Title: Homo sapiens AKR1E2 1,5-anhydro-D-fructose reductase

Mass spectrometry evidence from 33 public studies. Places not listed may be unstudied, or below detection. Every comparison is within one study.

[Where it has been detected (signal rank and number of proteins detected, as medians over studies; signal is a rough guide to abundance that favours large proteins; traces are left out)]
  vertebra bone marrow	rank 77 of 5400 (1 study)
  pelvis bone marrow	rank 150 of 5500 (1 study)
  skull bone marrow	rank 180 of 4300 (1 study)
  tear fluid	rank 260 of 2400 (2 studies, 170 to 350)
  LP-1 cells	rank 620 of 8100 (1 study)
  pelvis	rank 690 of 5400 (1 study)
  exocrine pancreas parenchyma	rank 750 of 5900 (1 study)
  pancreatic stroma	rank 870 of 5300 (1 study)
  OPM-2 cells	rank 1200 of 8100 (1 study)
  LPS141 cells	rank 1200 of 6600 (1 study)
  CD8+ CAR-T cells	rank 1400 of 6400 (1 study)
  iPSC-derived astrocytes	rank 1400 of 6900 (2 studies, 1300 to 1600)
  iPSC-derived dopaminergic neurons	rank 1600 of 8800 (1 study)
  Merkel cell carcinoma xenograft tumor (Homo sapiens with Mus musculus)	rank 2000 of 11000 (1 study)
  left ventricle	rank 1600 of 5300 (2 studies, 1300 to 1800)
  pheochromocytoma cells	rank 1400 of 3600 (1 study)
  vertebra	rank 1800 of 5700 (1 study)
  NCI-H2030 cells	rank 1900 of 6200 (1 study)
  testis	rank 1100 of 2000 (1 study)
  SK-MEL-2 cells	rank 2100 of 6600 (1 study)
  DAOY cells	rank 2500 of 7000 (1 study)
  A431 cells	rank 3000 of 7900 (1 study)
  MelJuSo cells	rank 3200 of 6700 (1 study)
  sperm	rank 2800 of 5000 (3 studies, 540 to 3900)
  PC-3 cells	rank 3500 of 6900 (3 studies, 830 to 3900)
  skull	rank 3200 of 5100 (1 study)
  BLM cells	rank 4500 of 7700 (1 study)
  iPSC-derived endothelial cells	rank 4300 of 6700 (1 study)
  melanoma	rank 5000 of 7300 (1 study)

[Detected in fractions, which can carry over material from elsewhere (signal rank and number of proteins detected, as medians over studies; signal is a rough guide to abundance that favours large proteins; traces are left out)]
  foreskin fibroblasts, cytoplasm	rank 860 of 5900 (1 study)
  foreskin fibroblasts, nucleus	rank 1300 of 4500 (1 study)

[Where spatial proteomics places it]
  cytosol	U2OS cells

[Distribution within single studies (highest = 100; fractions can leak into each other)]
  pelvis 100, vertebra 30, skull 17
  SK-MEL-2 cells 100, A431 cells 84, NCI-H2030 cells 73, Jurkat cells 67, down to BLM cells 26

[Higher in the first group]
  cysteine-free medium vs complete medium (24 h) — human HEK293T cells — 2.6x (n=4)
  MG132 vs DMSO in cysteine-free medium — human HEK293T cells — 2x (n=4)
  LNCaP prostate cancer cells vs benign RWPE-1 cells, both in MEM — human LNCaP prostate cancer cells vs human RWPE-1 benign prostate epithelial cells — 2.8x (n=3)
  CDS2 knockout vs control sgRNA — human SK-MEL-2 melanoma cells — 1.6x (n=4)
  etoposide-resistant WERI-ETOR vs parental WERI-RB1 — human WERI-RB1 retinoblastoma cells — 2x (n=5)

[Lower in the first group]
  22Rv1 prostate cancer cells vs benign RWPE-1 cells, both in MEM — human 22Rv1 prostate cancer cells vs human RWPE-1 benign prostate epithelial cells — 3.3x (n=3)
  gemcitabine (20 nM, 24 h) vs untreated — human A375 melanoma cells — 1.8x (n=3)
  toxic epidermal necrolysis vs healthy skin — pan-cytokeratin-positive keratinocytes laser-microdissected from FFPE skin biopsies of people — 2.1x (n=5)
  neoplastic parenchyma vs histologically healthy acinar parenchyma — microdissected parenchymal regions of pancreas from pancreatic ductal adenocarcinoma patients — 1.8x (n=9)
  passage 0 vs day 17 of differentiation — human induced pluripotent stem cells differentiated into keratinocytes in culture — 3.4x (n=5)
  type B3 thymoma vs type A thymoma — human thymus tissue — 4.7x (n=5)

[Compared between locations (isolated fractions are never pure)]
  skull vs pelvis — Homo sapiens — 5.8x lower (n=15)
  skull vs vertebra — Homo sapiens — 1.7x lower (n=15)